**MOB-like protein phocein (Mob4), Rattus norvegicus**

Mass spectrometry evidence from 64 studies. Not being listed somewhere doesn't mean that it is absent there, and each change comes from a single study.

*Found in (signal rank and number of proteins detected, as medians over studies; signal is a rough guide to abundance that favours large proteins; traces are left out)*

- spinal cord  #1200 of 5500 (4 studies, 980 to 4000)
- cultured neuronal cells  #1400 of 6300 (1 study)
- blood  #740 of 1400 (1 study)
- bone marrow mesenchymal stromal cells  #1700 of 7300 (1 study)
- cortical neurons  #1500 of 4700 (1 study)
- submandibular gland  #1500 of 4700 (1 study)
- PC12 cells  #1400 of 3700 (2 studies, 1200 to 1500)
- NR8383 cells  #1800 of 6000 (1 study)
- frontal cortex  #1800 of 5800 (2 studies, 1100 to 2400)
- heart ventricle  #1100 of 2100 (1 study)
- hippocampus  #1600 of 4400 (9 studies, middle half 1100 to 2100)
- cerebral cortex  #1500 of 3900 (1 study)
- nucleus accumbens  #1900 of 5900 (2 studies, 1000 to 2800)
- brain  #1500 of 3300 (8 studies, middle half 1400 to 1900)
- spleen  #1400 of 2600 (1 study)
- R28 cells  #1800 of 4200 (1 study)
- medial amygdala  #1900 of 4500 (1 study)
- neocortex  #1600 of 3300 (1 study)
- Sertoli cells  #1900 of 4400 (1 study)
- INS-1E cells  #2900 of 10000 (1 study)
- left atrium  #2200 of 5600 (1 study)
- thymus  #1900 of 3800 (1 study)
- atrial cardiomyocytes  #2100 of 4400 (1 study)
- right atrium  #2400 of 5700 (1 study)
- lung  #2300 of 5100 (3 studies, 1300 to 2400)
- right ventricle  #2400 of 5300 (1 study)
- lateral septum  #2100 of 3800 (1 study)
- heart  #2300 of 4600 (5 studies, 1700 to 3400)
- astrocytes  #2100 of 3700 (1 study)
- heart left ventricle  #1900 of 3100 (2 studies, 1700 to 2100)
- trigeminal ganglion  #2400 of 4800 (1 study)
- oligodendrocyte precursor cells  #2000 of 3400 (1 study)
- glomerulus  #2800 of 6200 (1 study)
- liver  #2400 of 4600 (3 studies, 1800 to 4200)
- cardiomyocytes  #2500 of 4700 (2 studies, 2300 to 2800)
- skeletal muscle  #2200 of 3400 (1 study)
- left ventricle  #2800 of 5400 (1 study)
- medial prefrontal cortex  #2500 of 4500 (1 study)
- spermatids  #2500 of 4200 (1 study)
- primitive heart tube  #3300 of 7100 (1 study)
- testis  #2600 of 4200 (2 studies, 1900 to 3300)
- cerebellum molecular layer  #2900 of 5100 (1 study)
- cerebellar white matter  #2800 of 4900 (1 study)
- kidney  #3200 of 6200 (4 studies, 1900 to 4400)
- spermatocytes  #2700 of 4300 (1 study)
- kidney tubules  #3500 of 5900 (1 study)
- heart primordium  #3900 of 7200 (1 study)
- neurointermediate lobe of pituitary  #4300 of 7400 (2 studies, 4000 to 4500)

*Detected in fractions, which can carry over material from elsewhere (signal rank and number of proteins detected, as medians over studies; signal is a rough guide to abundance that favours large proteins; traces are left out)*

- INS-1E cells, cytoplasm  #1800 of 6800 (1 study)

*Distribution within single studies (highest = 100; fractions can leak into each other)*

- brain 100, lung 47, spleen 38, skeletal muscle 33, down to liver 13
- fractions of INS-1E cells: cytoplasm 100, whole 48, membranes 20, nucleus 14

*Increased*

- membrane-enriched fraction of rat L6 myoblast cell line differentiated into myotubes; 3 days of differentiation vs undifferentiated myoblasts: 1.5× (n=3)
- membrane-enriched fraction of rat L6 myoblast cell line differentiated into myotubes; 7-day myotubes vs undifferentiated myoblasts: 2× (n=3)

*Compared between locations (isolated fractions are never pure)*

- Rattus norvegicus INS-1E cells; membrane fraction vs total lysate: 2.6× lower (n=3)
- Rattus norvegicus INS-1E cells; nucleus vs total lysate: 3.6× lower (n=3)
- Rattus norvegicus; liver vs brain: 7.5× lower (n=8, technical repeats)